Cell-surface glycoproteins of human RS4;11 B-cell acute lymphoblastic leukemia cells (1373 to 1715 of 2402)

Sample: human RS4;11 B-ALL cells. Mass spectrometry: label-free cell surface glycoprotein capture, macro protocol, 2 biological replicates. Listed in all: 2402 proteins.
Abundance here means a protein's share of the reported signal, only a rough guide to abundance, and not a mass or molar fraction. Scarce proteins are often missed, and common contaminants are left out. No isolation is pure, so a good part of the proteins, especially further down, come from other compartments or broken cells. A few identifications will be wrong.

Rank	Symbol	Protein name	Abundance (ppm)	Usual location
1373	RHOT1	Mitochondrial Rho GTPase 1	34	mitochondrion
1374	STAG2	Cohesin subunit SA-2	34	nucleus and chromosome
1375	UTP6	U3 small nucleolar RNA-associated protein 6 homolog	34	nucleus and nucleolus
1376	SERINC3	Serine incorporator 3	34	cell membrane and Golgi
1377	RTN4RL2	Reticulon-4 receptor-like 2	34	cell membrane and membrane raft
1378	TXN	Thioredoxin	34	nucleus and cytoplasm
1379	EHMT2	Histone-lysine N-methyltransferase EHMT2	34	nucleus and chromosome
1380	AKAP8	A-kinase anchor protein 8	34	nucleus and nucleolus
1381	SRRT	Serrate RNA effector molecule homolog	34	nucleus and nucleoplasm
1382	CD79B	B-cell antigen receptor complex-associated protein beta chain	34	cell membrane
1383	YY1	Transcriptional repressor protein YY1	34	nucleus
1384	ALG10B/ALG10	Dol-P-Glc:Glc(2)Man(9)GlcNAc(2)-PP-Dol alpha-1,2-glucosyltransferase	34	endoplasmic reticulum
1385	EIF2B4	Translation initiation factor eIF2B subunit delta	34	cytoplasm and cytosol
1386	NAA15	N-alpha-acetyltransferase 15, NatA auxiliary subunit	33	cytoplasm and nucleus
1387	SDF2	Stromal cell-derived factor 2	33	secreted
1388	MGST3	Glutathione S-transferase 3, mitochondrial	33	mitochondrion
1389	DDX52	Probable ATP-dependent RNA helicase DDX52	33	nucleus and nucleolus
1390	PSPC1	Paraspeckle component 1	33	nucleus and nucleolus
1391	KCNQ5	Potassium voltage-gated channel subfamily KQT member 5	33	cell membrane
1392	DDX51	ATP-dependent RNA helicase DDX51	33	nucleus and nucleolus
1393	LGALS1	Galectin-1	33	secreted and extracellular space
1394	HMOX2	Heme oxygenase 2	33	microsome membrane and endoplasmic reticulum
1395	KAT7	Histone acetyltransferase KAT7	33	nucleus and chromosome
1396	ARF6	ADP-ribosylation factor 6	33	cytoplasm and cytosol
1397	SAR1A	Small COPII coat GTPase SAR1A	33	endoplasmic reticulum and Golgi
1398	GRK6	G protein-coupled receptor kinase 6	33	membrane
1399	ELAC2	Zinc phosphodiesterase ELAC protein 2	33	mitochondrion and nucleus
1400	PDLIM1	PDZ and LIM domain protein 1	33	cytoplasm and cytoskeleton
1401	NDUFB7	NADH dehydrogenase [ubiquinone] 1 beta subcomplex subunit 7	33	mitochondrion
1402	NUP50	Nuclear pore complex protein Nup50	33	nucleus and nuclear pore complex
1403	DIP2B	Disco-interacting protein 2 homolog B	32	cell projection and dendrite
1404	PI16	Peptidase inhibitor 16	32	secreted
1405	CD79A	B-cell antigen receptor complex-associated protein alpha chain	32	cell membrane
1406	SLC25A20	Mitochondrial carnitine/acylcarnitine carrier protein	32	mitochondrion
1407	MRPS21	Small ribosomal subunit protein bS21m	32	mitochondrion
1408	ATP6V0A2	V-type proton ATPase 116 kDa subunit a 2	32	cell membrane and endosome membrane
1409	MTPAP	Poly(A) RNA polymerase, mitochondrial	32	cytoplasm and mitochondrion
1410	NUDC	Nuclear migration protein nudC	32	cytoplasm and cytoskeleton
1411	SPTLC1	Serine palmitoyltransferase 1	32	endoplasmic reticulum
1412	HDHD5	Haloacid dehalogenase-like hydrolase domain-containing 5	32	
1413	RANBP1	Ran-specific GTPase-activating protein	32	
1414	SEPTIN7	Septin-7	32	cytoplasm and chromosome
1415	LMF2	Lipase maturation factor 2	32	endoplasmic reticulum
1416	SLC25A40	Mitochondrial glutathione transporter SLC25A40	32	mitochondrion
1417	MRPS15	Small ribosomal subunit protein uS15m	32	mitochondrion
1418	CARM1	Histone-arginine methyltransferase CARM1	32	nucleus and cytoplasm
1419	TAGLN2	Transgelin-2	32	
1420	PSMA5	Proteasome subunit alpha type-5	32	cytoplasm and nucleus
1421	ARL6IP4	ADP-ribosylation factor-like protein 6-interacting protein 4	32	nucleus and nucleolus
1422	AP2A1	AP-2 complex subunit alpha-1	32	cell membrane and membrane
1423	STK10	Serine/threonine-protein kinase 10	31	cell membrane
1424	ENDOD1	Endonuclease domain-containing 1 protein	31	secreted
1425	TARS2	Threonine--tRNA ligase, mitochondrial	31	mitochondrion
1426	MYORG	Myogenesis-regulating glycosidase	31	nucleus and endoplasmic reticulum
1427	USP10	Ubiquitin carboxyl-terminal hydrolase 10	31	cytoplasm and nucleus
1428	SRP54	Signal recognition particle subunit SRP54	31	nucleus and cytoplasm
1429	BRD4	Bromodomain-containing protein 4	31	nucleus and chromosome
1430	MYO1G	Unconventional myosin-Ig	31	cell membrane and cell projection
1431	CD320	CD320 antigen	31	cell membrane
1432	RNPS1	RNA-binding protein with serine-rich domain 1	31	nucleus and cytoplasm
1433	PRPF38A	Pre-mRNA-splicing factor 38A	31	nucleus
1434	CBFB	Core-binding factor subunit beta	31	nucleus
1435	ATP13A1	Endoplasmic reticulum transmembrane helix translocase	31	endoplasmic reticulum
1436	TRABD	TraB domain-containing protein	31	
1437	USO1	General vesicular transport factor p115	31	cytoplasm and cytosol
1438	RTTN	Rotatin	31	cytoplasm and cytoskeleton
1439	SKP1	S-phase kinase-associated protein 1	31	
1440	ITGA9	Integrin alpha-9	30	membrane
1441	ATP6V1H	V-type proton ATPase subunit H	30	cytoplasmic vesicle and clathrin-coated vesicle membrane
1442	MTREX	Exosome RNA helicase MTR4	30	nucleus and nucleoplasm
1443	DCXR	L-xylulose reductase	30	membrane
1444	MRPS17	Small ribosomal subunit protein uS17m	30	mitochondrion
1445	PRCP	Lysosomal Pro-X carboxypeptidase	30	lysosome
1446	RECQL	ATP-dependent DNA helicase Q1	30	nucleus
1447	TUBA4A	Tubulin alpha-4A chain	30	cytoplasm and cytoskeleton
1448	NECTIN3	Nectin-3	30	cell membrane and postsynaptic cell membrane
1449	COX7C	Cytochrome c oxidase subunit 7C, mitochondrial	30	mitochondrion
1450	TMEM201	Transmembrane protein 201	30	nucleus and cytoplasm
1451	PRPF31	U4/U6 small nuclear ribonucleoprotein Prp31	30	nucleus and cajal body
1452	GOLM2	Protein GOLM2	30	membrane
1453	MAP1S	Microtubule-associated protein 1S	30	nucleus and cytoplasm
1454	MRPL24	Large ribosomal subunit protein uL24m	30	mitochondrion
1455	MT-ND5	NADH-ubiquinone oxidoreductase chain 5	30	mitochondrion
1456	TSPAN15	Tetraspanin-15	30	cell membrane and late endosome membrane
1457	NARS2	Asparaginyl-tRNA synthetase	30	mitochondrion
1458	PTGES3	Prostaglandin E synthase 3	29	cytoplasm
1459	SCAF11	Protein SCAF11	29	nucleus
1460	TGFBR2	TGF-beta receptor type-2	29	cell membrane and membrane raft
1461	ZMYM3	Zinc finger MYM-type protein 3	29	nucleus
1462	RFT1	Man(5)GlcNAc(2)-PP-dolichol translocation protein RFT1	29	endoplasmic reticulum
1463	GEMIN4	Gem-associated protein 4	29	cytoplasm and nucleus
1464	DRG1	Developmentally-regulated GTP-binding protein 1	29	nucleus and cytoplasm
1465	RASAL3	RAS protein activator like-3	29	cytoplasm and cell cortex
1466	MAIP1	m-AAA protease-interacting protein 1, mitochondrial	29	mitochondrion
1467	MGAT2	Alpha-1,6-mannosyl-glycoprotein 2-beta-N-acetylglucosaminyltransferase	29	Golgi
1468	HAX1	HCLS1-associated protein X-1	29	mitochondrion and endoplasmic reticulum
1469	AARS1	Alanine--tRNA ligase, cytoplasmic	29	cytoplasm and nucleus
1470	NUDT21	Cleavage and polyadenylation specificity factor subunit 5	29	nucleus and cytoplasm
1471	ARL8A	ADP-ribosylation factor-like protein 8A	29	late endosome membrane and lysosome
1472	SQSTM1	Sequestosome-1	29	cytoplasmic vesicle and autophagosome
1473	MRPS26	Small ribosomal subunit protein mS26	28	mitochondrion
1474	MESD	LRP chaperone MESD	28	endoplasmic reticulum
1475	SLC30A7	Zinc transporter 7	28	Golgi and cytoplasmic vesicle
1476	ATP2B1	Plasma membrane calcium-transporting ATPase 1	28	cell membrane and basolateral cell membrane
1477	RFC2	Replication factor C subunit 2	28	nucleus
1478	FH	Fumarate hydratase, mitochondrial	28	mitochondrion and cytoplasm
1479	SLC45A4	Solute carrier family 45 member 4	28	membrane
1480	SEL1L	Protein sel-1 homolog 1	28	endoplasmic reticulum
1481	ABCF1	ATP-binding cassette sub-family F member 1	28	cytoplasm and nucleus
1482	MRPL9	Large ribosomal subunit protein bL9m	28	mitochondrion
1483	VPS4B	Vacuolar protein sorting-associated protein 4B	28	late endosome membrane
1484	HSDL1	Inactive hydroxysteroid dehydrogenase-like protein 1	28	mitochondrion
1485	BZW2	eIF5-mimic protein 1	28	cytoplasm
1486	TAPBP	Tapasin	28	endoplasmic reticulum
1487	IDI1	Isopentenyl-diphosphate Delta-isomerase 1	28	peroxisome
1488	PYCR2	Pyrroline-5-carboxylate reductase 2	28	cytoplasm and mitochondrion
1489	SEC63	Translocation protein SEC63 homolog	28	endoplasmic reticulum
1490	NEGR1	Neuronal growth regulator 1	28	cell membrane
1491	WDR33	pre-mRNA 3' end processing protein WDR33	28	nucleus
1492	MCU	Calcium uniporter protein, mitochondrial	28	mitochondrion
1493	AP3M1/AP3M2	AP-3 complex subunit mu-1	28	Golgi and cytoplasmic vesicle membrane
1494	MAZ	Myc-associated zinc finger protein	28	nucleus
1495	SIN3A	Paired amphipathic helix protein Sin3a	28	nucleus and nucleolus
1496	MRPL23	Large ribosomal subunit protein uL23m	28	mitochondrion
1497	DDX41	Probable ATP-dependent RNA helicase DDX41	27	nucleus and cytoplasm
1498	PRPF4	U4/U6 small nuclear ribonucleoprotein Prp4	27	nucleus
1499	RRM1	Ribonucleoside-diphosphate reductase large subunit	27	cytoplasm
1500	MACROH2A2	Core histone macro-H2A.2	27	nucleus and chromosome
1501	OSGEP	tRNA N6-adenosine threonylcarbamoyltransferase	27	cytoplasm and nucleus
1502	ABCB6	ATP-binding cassette sub-family B member 6	27	cell membrane and mitochondrion
1503	CPSF7	Cleavage and polyadenylation specificity factor subunit 7	27	nucleus and cytoplasm
1504	TRPM7	Transient receptor potential cation channel subfamily M member 7	27	cell membrane and cytoplasmic vesicle membrane
1505	G6PD	Glucose-6-phosphate 1-dehydrogenase	27	cytoplasm and cytosol
1506	CLPTM1	Putative lipid scramblase CLPTM1	27	membrane
1507	HNRNPH3	Heterogeneous nuclear ribonucleoprotein H3	27	nucleus
1508	RPS19	Small ribosomal subunit protein eS19	27	cytoplasm and nucleus
1509	RBM22	Pre-mRNA-splicing factor RBM22	27	nucleus and cytoplasm
1510	CDK5	Cyclin-dependent kinase 5	27	cytoplasm and nucleus
1511	MMS19	MMS19 nucleotide excision repair protein homolog	27	nucleus and cytoplasm
1512	DAGLB	Diacylglycerol lipase-beta	27	cell membrane
1513	PIGT	GPI-anchor transamidase component PIGT	27	endoplasmic reticulum
1514	ACOX1	Peroxisomal acyl-coenzyme A oxidase 1	27	peroxisome
1515	PSMA4	Proteasome subunit alpha type-4	27	cytoplasm and nucleus
1516	MRPL2	Large ribosomal subunit protein uL2m	27	mitochondrion
1517	LARS2	Leucine--tRNA ligase, mitochondrial	26	mitochondrion
1518	CBX5	Chromobox protein homolog 5	26	nucleus and chromosome
1519	VLDLR	Very low-density lipoprotein receptor	26	cell membrane and membrane
1520	HBEGF	Proheparin-binding EGF-like growth factor	26	secreted and extracellular space
1521	CLPTM1L	Lipid scramblase CLPTM1L	26	endoplasmic reticulum
1522	DOCK10	Dedicator of cytokinesis protein 10	26	nucleus and cytoplasm
1523	ADGRG1	Adhesion G-protein coupled receptor G1	26	cell membrane and secreted
1524	MT-ATP6	ATP synthase F(0) complex subunit a	26	mitochondrion
1525	CAPRIN1	Caprin-1	26	cytoplasm and cytoplasmic ribonucleoprotein granule
1526	PSMB1	Proteasome subunit beta type-1	26	cytoplasm and nucleus
1527	HSPA4	Heat shock 70 kDa protein 4	26	cytoplasm
1528	PCDHGC3	Protocadherin gamma-C3	26	cell membrane
1529	LPAR2	Lysophosphatidic acid receptor 2	26	cell surface and cell membrane
1530	RIC8A	Chaperone Ric-8A	26	cytoplasm and cell cortex
1531	POLDIP3	Polymerase delta-interacting protein 3	25	nucleus and cytoplasm
1532	REPIN1	DNA-binding protein REPIN1	25	nucleus and cytoplasm
1533	ARCN1	Coatomer subunit delta	25	cytoplasm and Golgi
1534	PPP1R18	Phostensin	25	cytoplasm and cytoskeleton
1535	ZNF629	Zinc finger protein 629	25	nucleus
1536	SCARF1	Scavenger receptor class F member 1	25	membrane
1537	ATP11A	Phospholipid-transporting ATPase IH	25	cell membrane and early endosome
1538	NSF	Vesicle-fusing ATPase	25	cytoplasm
1539	PLIN3	Perilipin-3	25	lipid droplet and endosome membrane
1540	TFB1M	Dimethyladenosine transferase 1, mitochondrial	25	mitochondrion
1541	PIK3R1	Phosphatidylinositol 3-kinase regulatory subunit alpha	25	
1542	ZNF24	Zinc finger protein 24	25	nucleus
1543	VAV3	Guanine nucleotide exchange factor VAV3	25	
1544	UMPS	Uridine 5'-monophosphate synthase	25	
1545	SLIRP	SRA stem-loop-interacting RNA-binding protein, mitochondrial	25	mitochondrion and nucleus
1546	TMX3	Protein disulfide-isomerase TMX3	25	endoplasmic reticulum
1547	MCM3AP	Germinal-center associated nuclear protein	25	nucleus and nuclear pore complex
1548	SART3	Spliceosome associated factor 3, U4/U6 recycling protein	25	nucleus and nucleoplasm
1549	EEF1E1	Eukaryotic translation elongation factor 1 epsilon-1	25	cytoplasm and cytosol
1550	AK2	Adenylate kinase 2, mitochondrial	25	mitochondrion
1551	PLD4	5'-3' exonuclease PLD4	25	endoplasmic reticulum and Golgi
1552	GPM6B	Neuronal membrane glycoprotein M6-b	25	cell membrane
1553	NUP88	Nuclear pore complex protein Nup88	25	nucleus and nuclear pore complex
1554	MT-CO1	Cytochrome c oxidase subunit 1	25	mitochondrion
1555	MIA3	Transport and Golgi organization protein 1 homolog	25	endoplasmic reticulum
1556	YTHDC1	YTH domain-containing protein 1	25	nucleus
1557	FUBP3	Far upstream element-binding protein 3	24	nucleus
1558	IRF2BP2	Interferon regulatory factor 2-binding protein 2	24	cytoplasm and nucleus
1559	ORAI3	Protein orai-3	24	cell membrane
1560	COMT	Catechol O-methyltransferase	24	cytoplasm and cell membrane
1561	PIK3CD	Phosphatidylinositol 4,5-bisphosphate 3-kinase catalytic subunit delta isoform	24	cytoplasm
1562	DDR1	Epithelial discoidin domain-containing receptor 1	24	cell membrane and secreted
1563	BAG2	BAG family molecular chaperone regulator 2	24	
1564	CPSF2	Cleavage and polyadenylation specificity factor subunit 2	24	nucleus
1565	EWSR1	RNA-binding protein EWS	24	nucleus and cytoplasm
1566	SGPL1	Sphingosine-1-phosphate lyase 1	24	endoplasmic reticulum
1567	RAE1	mRNA export factor RAE1	24	cytoplasm and nucleus
1568	HELLS	Lymphoid-specific helicase	24	nucleus
1569	NDUFS4	NADH dehydrogenase [ubiquinone] iron-sulfur protein 4, mitochondrial	24	mitochondrion
1570	TIA1	Cytotoxic granule associated RNA binding protein TIA1	24	nucleus and cytoplasm
1571	EIF2B1	Translation initiation factor eIF2B subunit alpha	24	cytoplasm and cytosol
1572	ZNF813	Zinc finger protein 813	24	nucleus
1573	BPNT2	Golgi-resident adenosine 3',5'-bisphosphate 3'-phosphatase	24	Golgi
1574	TMEM106B	Transmembrane protein 106B	23	late endosome membrane and lysosome
1575	CD93	Complement component C1q receptor	23	cell membrane
1576	ARGLU1	Arginine and glutamate-rich protein 1	23	nucleus and chromosome
1577	TBRG4	FAST kinase domain-containing protein 4	23	mitochondrion
1578	SLCO4A1	Solute carrier organic anion transporter family member 4A1	23	cell membrane
1579	NOL6	Nucleolar protein 6	23	nucleus and nucleolus
1580	MLEC	Malectin	23	endoplasmic reticulum
1581	RELT	Tumor necrosis factor receptor superfamily member 19L	23	cell membrane and cytoplasm
1582	CHST6/CHST5	Carbohydrate sulfotransferase 6	23	Golgi
1583	EPHA2	Ephrin type-A receptor 2	23	cell membrane and cell projection
1584	LILRB1	Leukocyte immunoglobulin-like receptor subfamily B member 1	23	cell membrane and secreted
1585	PLIN2	Perilipin-2	23	membrane and lipid droplet
1586	CRTAP	Cartilage-associated protein	23	secreted and extracellular space
1587	HLTF	Helicase-like transcription factor	23	cytoplasm and nucleus
1588	PTRH2	Peptidyl-tRNA hydrolase 2, mitochondrial	23	mitochondrion
1589	NLGN2	Neuroligin-2	23	cell membrane and postsynaptic cell membrane
1590	TRIP13	Pachytene checkpoint protein 2 homolog	23	
1591	HIGD1A/HIGD1C	HIG1 domain family member 1A, mitochondrial	23	mitochondrion
1592	ACAD9	Complex I assembly factor ACAD9, mitochondrial	22	mitochondrion
1593	URB1	Nucleolar pre-ribosomal-associated protein 1	22	nucleus and nucleolus
1594	FBLN1	Fibulin-1	22	secreted and extracellular space
1595	POLD3	DNA polymerase delta subunit 3	22	cytoplasm and nucleus
1596	AIFM1	Apoptosis-inducing factor 1, mitochondrial	22	mitochondrion and cytoplasm
1597	ARHGDIB	Rho GDP-dissociation inhibitor 2	22	cytoplasm and cytosol
1598	BLMH	Bleomycin hydrolase	22	cytoplasm and cytoplasmic granule
1599	NTRK1	High affinity nerve growth factor receptor	22	cell membrane and early endosome membrane
1600	RANGAP1	Ran GTPase-activating protein 1	22	cytoplasm and nucleus
1601	PIGK	GPI-anchor transamidase	22	endoplasmic reticulum
1602	PLXDC2	Plexin domain-containing protein 2	22	membrane
1603	POLR2H	DNA-directed RNA polymerases I, II, and III subunit RPABC3	22	nucleus and nucleolus
1604	LGALS8	Galectin-8	22	cytoplasmic vesicle and cytoplasm
1605	EIF2A	Eukaryotic translation initiation factor 2A	22	
1606	ATP8A1	Phospholipid-transporting ATPase IA	22	cytoplasmic vesicle and secretory vesicle
1607	GNS	N-acetylglucosamine-6-sulfatase	22	lysosome
1608	SEC31A	Protein transport protein Sec31A	22	cytoplasm and cytoplasmic vesicle
1609	GK3/GK	Glycerol kinase 3	22	mitochondrion and cytoplasm
1610	MPC2	Mitochondrial pyruvate carrier 2	22	mitochondrion
1611	EIF4G1	Eukaryotic translation initiation factor 4 gamma 1	22	cytoplasm and nucleus
1612	NSUN5	28S rRNA (cytosine-C(5))-methyltransferase	22	nucleus and nucleolus
1613	PTGR3	Prostaglandin reductase 3	22	peroxisome
1614	NOLC1	Nucleolar and coiled-body phosphoprotein 1	22	nucleus and nucleolus
1615	VPS4A	Vacuolar protein sorting-associated protein 4A	22	late endosome membrane and midbody
1616	TAP2	Antigen peptide transporter 2	22	endoplasmic reticulum
1617	RTF1	RNA polymerase-associated protein RTF1 homolog	21	nucleus and nucleoplasm
1618	PSMD4	26S proteasome non-ATPase regulatory subunit 4	21	
1619	FAM98B	Protein FAM98B	21	nucleus and cytoplasm
1620	GATAD2A	Transcriptional repressor p66-alpha	21	nucleus and chromosome
1621	DUT	Deoxyuridine 5'-triphosphate nucleotidohydrolase, mitochondrial	21	nucleus and mitochondrion
1622	NDUFB3	NADH dehydrogenase [ubiquinone] 1 beta subcomplex subunit 3	21	mitochondrion
1623	LMBRD1	Lysosomal cobalamin transport escort protein LMBD1	21	endoplasmic reticulum and lysosome
1624	PCYOX1L	Prenylcysteine oxidase 1-like	21	secreted
1625	HTRA3	Serine protease HTRA3	21	secreted
1626	ATP5MK	ATP synthase F(0) complex subunit k, mitochondrial	21	mitochondrion
1627	S100A8	Protein S100-A8	21	secreted and cytoplasm
1628	ACAD8	Isobutyryl-CoA dehydrogenase, mitochondrial	21	mitochondrion
1629	CPNE1	Copine-1	21	nucleus and cytoplasm
1630	ZMPSTE24	CAAX prenyl protease 1 homolog	21	endoplasmic reticulum and nucleus
1631	MT-ATP8	ATP synthase F(0) complex subunit 8	21	mitochondrion
1632	NXF1	Nuclear RNA export factor 1	21	nucleus and nucleoplasm
1633	MILR1	Allergin-1	21	cell membrane
1634	HK2	Hexokinase-2	21	mitochondrion and cytoplasm
1635	RPA1	Replication protein A 70 kDa DNA-binding subunit	21	nucleus and pml body
1636	TMEM167A	Protein kish-A	21	Golgi
1637	KPNA3	Importin subunit alpha-4	21	cytoplasm and nucleus
1638	OLA1	Obg-like ATPase 1	21	cytoplasm and nucleus
1639	ZC3H11A	Zinc finger CCCH domain-containing protein 11A	21	nucleus
1640	NIP7	60S ribosome subunit biogenesis protein NIP7 homolog	20	nucleus and nucleolus
1641	RAB8A	Ras-related protein Rab-8A	20	cell membrane and Golgi
1642	PSMD1	26S proteasome non-ATPase regulatory subunit 1	20	
1643	ARL4C	ADP-ribosylation factor-like protein 4C	20	cell projection and filopodium
1644	ACADM	Medium-chain specific acyl-CoA dehydrogenase, mitochondrial	20	mitochondrion
1645	EARS2	Nondiscriminating glutamyl-tRNA synthetase EARS2, mitochondrial	20	mitochondrion
1646	CENPC	Centromere protein C	20	nucleus and chromosome
1647	PPIG	Peptidyl-prolyl cis-trans isomerase G	20	nucleus
1648	GLRX5	Glutaredoxin-related protein 5, mitochondrial	20	mitochondrion
1649	SEPTIN6	Septin-6	20	cytoplasm and cytoskeleton
1650	NPM3	Nucleoplasmin-3	20	nucleus and nucleolus
1651	CDK11A/CDK11B	Cyclin-dependent kinase 11A	20	cytoplasm and nucleus
1652	SEC24C	Protein transport protein Sec24C	20	cytoplasmic vesicle and copii-coated vesicle membrane
1653	SEPTIN1	Septin-1	20	cytoplasm and cytoskeleton
1654	LIG3	DNA ligase 3	20	mitochondrion and nucleus
1655	ALDH1L2	Mitochondrial 10-formyltetrahydrofolate dehydrogenase	20	mitochondrion
1656	MYCBP2	E3 ubiquitin-protein ligase MYCBP2	20	nucleus and cell projection
1657	PPP6R3	Serine/threonine-protein phosphatase 6 regulatory subunit 3	20	cytoplasm and nucleus
1658	EDC4	Enhancer of mRNA-decapping protein 4	20	cytoplasm and p-body
1659	DAZAP1	DAZ-associated protein 1	20	cytoplasm and nucleus
1660	LARP1	La-related protein 1	20	cytoplasm and cytoplasmic granule
1661	BTAF1	TATA-binding protein-associated factor 172	20	nucleus
1662	FMNL1	Formin-like protein 1	20	cytoplasm and cell membrane
1663	APP	Amyloid-beta precursor protein	20	cell membrane and membrane
1664	TLE1/TLE2/TLE3/…	Transducin-like enhancer protein 1	20	nucleus
1665	TAP1	Antigen peptide transporter 1	20	endoplasmic reticulum
1666	ERGIC3	Endoplasmic reticulum-Golgi intermediate compartment protein 3	20	endoplasmic reticulum and Golgi
1667	UGDH	UDP-glucose 6-dehydrogenase	20	
1668	NTPCR	Cancer-related nucleoside-triphosphatase	20	
1669	MKRN2	E3 ubiquitin-protein ligase makorin-2	20	cytoplasm and nucleus
1670	SCAF8	SR-related and CTD-associated factor 8	19	nucleus
1671	RAB13	Ras-related protein Rab-13	19	cell membrane and cytoplasmic vesicle membrane
1672	APOBEC3C/APOBEC3F/APOBEC3D	DNA dC->dU-editing enzyme APOBEC-3C	19	nucleus and cytoplasm
1673	AP1G1	AP-1 complex subunit gamma-1	19	Golgi and cytoplasmic vesicle
1674	NFXL1	NF-X1-type zinc finger protein NFXL1	19	membrane
1675	UTP18	U3 small nucleolar RNA-associated protein 18 homolog	19	nucleus and nucleolus
1676	CPSF3	Cleavage and polyadenylation specificity factor subunit 3	19	nucleus
1677	LIG1	DNA ligase 1	19	nucleus
1678	ACTL6A	Actin-like protein 6A	19	nucleus
1679	PTGER4	Prostaglandin E2 receptor EP4 subtype	19	cell membrane
1680	PPM1F	Protein phosphatase 1F	19	
1681	ADCY7	Adenylate cyclase type 7	19	membrane
1682	ELAPOR2	Endosome/lysosome-associated apoptosis and autophagy regulator family member 2	19	cell membrane
1683	SUN1	SUN domain-containing protein 1	19	nucleus
1684	POLR1E	DNA-directed RNA polymerase I subunit RPA49	19	nucleus and nucleolus
1685	CHD3	Chromodomain-helicase-DNA-binding protein 3	19	nucleus and pml body
1686	AKAP12	A-kinase anchor protein 12	19	cytoplasm and cell cortex
1687	EZR	Ezrin	19	apical cell membrane and cell projection
1688	NRP1	Neuropilin-1	19	secreted and mitochondrion
1689	POM121/POM121C	Nuclear envelope pore membrane protein POM 121	19	nucleus and nuclear pore complex
1690	EIF4B	Eukaryotic translation initiation factor 4B	19	
1691	CPSF1	Cleavage and polyadenylation specificity factor subunit 1	19	nucleus and nucleoplasm
1692	RIOX1	Ribosomal oxygenase 1	19	nucleus and nucleolus
1693	MRPL27	Large ribosomal subunit protein bL27m	19	mitochondrion
1694	DCP1A	mRNA-decapping enzyme 1A	19	cytoplasm and p-body
1695	KDM1A	Lysine-specific histone demethylase 1A	19	nucleus and chromosome
1696	TMEM117	Transmembrane protein 117	19	cell membrane
1697	COPG2	Coatomer subunit gamma-2	19	cytoplasm and cytosol
1698	MRPS28	Small ribosomal subunit protein bS1m	19	mitochondrion
1699	NSD2	Histone-lysine N-methyltransferase NSD2	18	nucleus and chromosome
1700	PAK2	Serine/threonine-protein kinase PAK 2	18	cytoplasm and nucleus
1701	LYPLA2	Acyl-protein thioesterase 2	18	cytoplasm
1702	MAP1A	Microtubule-associated protein 1A	18	cytoplasm and cytoskeleton
1703	GPX4	Phospholipid hydroperoxide glutathione peroxidase GPX4	18	mitochondrion and cytoplasm
1704	EFNB3	Ephrin-B3	18	membrane
1705	SMARCAD1	SWI/SNF-related matrix-associated actin-dependent regulator of chromatin subfamily A containing DEAD/H box 1	18	nucleus and chromosome
1706	TBL3	Transducin beta-like protein 3	18	nucleus and nucleolus
1707	ITGB2	Integrin beta-2	18	cell membrane and membrane raft
1708	GMDS	GDP-mannose 4,6 dehydratase	18	
1709	INPP5D	Phosphatidylinositol 3,4,5-trisphosphate 5-phosphatase 1	18	cytoplasm and cell membrane
1710	TCERG1	Transcription elongation regulator 1	18	nucleus
1711	RGMB	Repulsive guidance molecule B	18	cell membrane and membrane raft
1712	DHX37	Probable ATP-dependent RNA helicase DHX37	18	nucleus and nucleolus
1713	SARNP	SAP domain-containing ribonucleoprotein	18	nucleus
1714	AGPS	Alkyldihydroxyacetonephosphate synthase, peroxisomal	18	peroxisome
1715	CERS2	Ceramide synthase 2	18	endoplasmic reticulum